agp, Glucose-1-phosphatase in Escherichia coli [P19926]

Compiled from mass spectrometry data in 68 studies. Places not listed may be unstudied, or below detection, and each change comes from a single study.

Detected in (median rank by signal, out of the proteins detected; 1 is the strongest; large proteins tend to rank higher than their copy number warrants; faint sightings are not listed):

- cultured cells (Escherichia coli with Escherichia phage hildybeyeler); #280 of 2400 (1 study)
- biofilm; #270 of 2100 (2 studies, 190 to 360)
- adhered cells; #220 of 1000 (1 study)
- cultured cells (Escherichia coli with Piromyces finnis); #270 of 1600 (1 study)
- cultured cells; #380 of 1700 (58 studies, middle half 230 to 550)
- cultured cells (Escherichia coli with Escherichia virus T7); #930 of 2700 (1 study)
- cultured cells (Escherichia coli with Eggerthella lenta); #850 of 1300 (1 study)

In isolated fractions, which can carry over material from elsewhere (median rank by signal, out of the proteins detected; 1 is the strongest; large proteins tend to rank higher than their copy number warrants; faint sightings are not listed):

- cultured cells, outer membrane vesicles; #30 of 210 (1 study)
- colony biofilm, outer membrane and extracellular matrix; #180 of 610 (1 study)
- cultured cells, inclusion bodies; #340 of 1100 (1 study)
- cultured cells, insoluble fraction; #580 of 2000 (2 studies, 560 to 600)
- cultured cells, soluble fraction; #610 of 2100 (1 study)

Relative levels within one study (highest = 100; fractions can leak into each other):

- fractions of cultured cells: Tris/Triton X-100-soluble fraction 100, Tris-soluble fraction 88

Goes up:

- Escherichia coli K-12 DH5α cells grown in M9LB medium | early stationary phase vs exponential phase | 2-fold (n=3)
- engineered formatotrophic Escherichia coli K4 strains | K4M* strain vs K4e parental strain | 1.6-fold (n=3)
- engineered formatotrophic Escherichia coli K4 strains | evolved K4Me1 vs K4e parental strain | 1.7-fold (n=3)
- engineered formatotrophic Escherichia coli K4 strains | evolved K4Me2 vs K4e parental strain | 1.7-fold (n=3)
- human SNU-C5 colorectal cancer cells | EPEC-1 infection (2 h) vs uninfected | 13-fold (n=2)
- human SNU-C5 colorectal cancer cells | EPEC-2 infection (2 h) vs uninfected | 11-fold (n=2)
- human SNU-C5 colorectal cancer cells | EPEC-1 TirAA infection (2 h) vs uninfected | 17-fold (n=2)

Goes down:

- Escherichia coli W3110 Δrha cells carrying a rhamnose-inducible expression vector, grown in LB | periplasmic hGH production (DsbA signal peptide) vs empty vector | 7.7-fold (n=3)
- Escherichia coli W3110 Δrha cells carrying a rhamnose-inducible expression vector, grown in LB | periplasmic hGH production (Hbp signal peptide) vs empty vector | 6.8-fold (n=3)
- Escherichia coli W3110 Δrha cells carrying a rhamnose-inducible expression vector, grown in LB | periplasmic hGH production (OmpA signal peptide) vs empty vector | 11-fold (n=3)
- Escherichia coli W3110 Δrha cells carrying a rhamnose-inducible expression vector, grown in LB | periplasmic hGH production (PhoA signal peptide) vs empty vector | 2.8-fold (n=3)
- Escherichia coli K-12 MG1655 cells grown in MOPS glucose minimal medium | aerobic vs anaerobic growth, wild type | 1.9-fold (n=3)
- Escherichia coli K-12 cells growing in LB | 90 min outgrowth vs stationary phase (0 min) | 2.9-fold (n=2)
- Escherichia coli MG1655 cultures grown to mid-log phase | relA spoT double mutant vs wild type | 3-fold (n=3)
- Escherichia coli K-12 DH5α cells grown in M9LB medium | exponential phase vs lag phase | 1.5-fold (n=3)
- Escherichia coli K-12 MG1655 cells grown in Gutnick minimal medium and nitrogen-starved for 24 h | hfq deletion vs wild type | 3.9-fold (n=3)
- Escherichia coli ATCC 25922 grown to early stationary phase in Mueller-Hinton broth | nitroxoline-resistant mutant M1 vs wild type | 3.6-fold (n=4)
- Escherichia coli ATCC 25922 grown to early stationary phase in Mueller-Hinton broth | nitroxoline-resistant mutant M7 vs wild type | 3-fold (n=4)
- Escherichia coli ATCC 25922 grown to early stationary phase in Mueller-Hinton broth | nitroxoline-resistant mutant M10 vs wild type | 9.5-fold (n=4)
- Escherichia coli K-12 MG1655 cultures | lon E240K suppressor vs rnpA49 parent, both at 30 C | 1.6-fold (n=2)
- Escherichia coli K-12 MG1655 cultures | lon E240K suppressor vs rnpA49 parent, both at 40 C | 1.6-fold (n=2)
- Escherichia coli ATCC 25922 cells grown in LB to early stationary phase | corramycin (0.125x MIC) vs DMSO | 3-fold (n=4)
- Escherichia coli BW25113 cells grown in M9 minimal medium | glucose plus casamino acids vs glucose only, wild type | 1.7-fold (n=3)
- Escherichia coli cells grown in M9 minimal medium | glucose plus casamino acids vs glucose only, strain LY177 | 2.1-fold (n=3)

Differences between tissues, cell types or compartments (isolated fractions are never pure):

- Escherichia coli K-12 MG1655 cells grown in LB to early stationary phase | Tris/Triton X-100-soluble fraction vs Tris-soluble fraction | 1.6-fold higher (n=3)
- Escherichia coli cultured cells | outer membrane vesicles vs parent whole bacteria | 22-fold lower (n=3)